**Maternal protein pumilio (pum) in Drosophila melanogaster**

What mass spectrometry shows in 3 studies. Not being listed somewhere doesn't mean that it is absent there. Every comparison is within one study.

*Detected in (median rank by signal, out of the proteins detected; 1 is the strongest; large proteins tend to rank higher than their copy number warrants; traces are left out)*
prepupa: rank 1500 of 6900 (1 study)
larva: rank 1800 of 5000 (1 study)
head: rank 3100 of 5800 (2 studies, 2600 to 3600)